**Bco2 (Carotenoid-cleaving dioxygenase, mitochondrial) in Mus musculus [Q99NF1]**

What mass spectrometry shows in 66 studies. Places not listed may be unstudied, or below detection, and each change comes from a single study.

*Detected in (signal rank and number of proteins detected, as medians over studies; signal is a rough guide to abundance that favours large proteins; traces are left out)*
- small intestine epithelium | no. 1200 of 4900 (1 study)
- jejunum | no. 2600 of 7600 (2 studies, 1200 to 3900)
- hepatocytes | no. 2800 of 7100 (2 studies, 2600 to 3100)
- small intestine | no. 3000 of 6900 (1 study)
- intestine | no. 2500 of 4500 (3 studies, 790 to 4400)
- liver | no. 3100 of 5700 (36 studies, middle half 2700 to 3600)
- kidney tubules | no. 3600 of 6100 (2 studies, 3400 to 3700)
- colon epithelial cells | no. 4000 of 7300 (2 studies, 3900 to 4100)
- microglia | no. 4000 of 7000 (5 studies, 3000 to 5400)
- intestinal epithelial cells | no. 4200 of 7300 (1 study)
- colon epithelium (Mus musculus with Citrobacter rodentium) | no. 4100 of 6300 (1 study)
- kidney | no. 4400 of 7000 (6 studies, 2200 to 5800)
- astrocytes | no. 4200 of 6200 (1 study)
- hippocampus | no. 4500 of 6800 (1 study)
- cortex | no. 4600 of 6700 (1 study)
- colon | no. 6100 of 8800 (1 study)

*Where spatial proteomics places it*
- mitochondrion | liver

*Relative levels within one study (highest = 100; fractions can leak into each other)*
- liver 100, kidney 75, brain 28

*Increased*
- differentiated enterocyte-like state (Wnt inhibition with IWP-2) vs crypt-like state (Wnt stimulation with CHIR99021), in mini-gut organoids grown from mouse Lgr5+ intestinal stem cells in Matrigel: 2.5-fold (n=3)
- differentiated (Wnt inhibition, IWP-2) vs crypt-like (Wnt stimulation, CHIR99021), in mini-gut organoids grown in Matrigel from mouse Lgr5+ intestinal stem cells: 2.5-fold (n=3)
- NPLC0393 vs no NPLC0393, both with CCl4, in liver of male C57BL/6 mice: 1.6-fold (n=3)
- IMT vs vehicle, both on a high-fat diet, in liver tissue of adult male C57BL/6N mice on a high-fat diet: 2-fold (n=3)
- IMT vs vehicle, both on a high-fat diet, in ultrapure mitochondria isolated from liver of adult male C57BL/6N mice on a high-fat diet: 1.7-fold (n=3)
- 4 weeks vs 1 week of age, in liver of C57BL/6J mice: 2.6-fold (n=10)

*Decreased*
- wild-type C. rodentium-attached cells (6 dpi) vs uninfected, in EpCAM+ colonic epithelial cells sorted from distal colon of C57BL/6 mice: 3-fold (n=3)
- CRM12 C. rodentium-attached cells (6 dpi) vs uninfected, in EpCAM+ colonic epithelial cells sorted from distal colon of C57BL/6 mice: 2.5-fold (n=3)
- Hpb infection (day 14) vs naive, in mast cell ST2 cKO mice, in duodenum of adult MCPT5Cre x ST2f/f mast cell ST2 conditional knockout mice: 2.1-fold (n=4)
- wild-type Citrobacter rodentium infection vs uninfected, in intestinal epithelial cells isolated from the colon of mice: 2.3-fold (n=2)
- CCl4 vs olive oil control, in liver of male C57BL/6 mice: 1.6-fold (n=3)
- hepatocyte Tsc1 knockout vs wild type, in livers of adult female mice after 24 h fasting: 1.4-fold (n=4)
- hepatocyte Tsc1 knockout with RagA GTP vs wild type, in livers of adult female mice after 24 h fasting: 1.8-fold (n=4)
- hepatocyte-specific Atg7 knockout vs control, in cytoplasmic fraction of livers from 3-month-old C57BL/6 mice: 2.2-fold
- APP NL-G-F knock-in vs wild type, 12 months old, in CD11b-positive microglia isolated from cerebrum of mice: 1.7-fold (n=3)
- beta-cell Vps41 knockout vs floxed control, in pancreatic islets of female mice: 2.6-fold (n=3)

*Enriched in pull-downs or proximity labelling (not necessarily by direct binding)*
- probe 3ga-labelled enrichment vs no-probe control, in streptavidin enrichments from pieces of mouse liver incubated with clickable probes: 3.5-fold (n=6)
- probe 3ha-labelled enrichment vs no-probe control, in streptavidin enrichments from pieces of mouse liver incubated with clickable probes: 2.6-fold (n=6)

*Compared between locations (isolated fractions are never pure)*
- kidney vs brain, in Mus musculus: 2.7-fold higher (n=2)
- liver vs brain, in Mus musculus: 3.6-fold higher (n=2)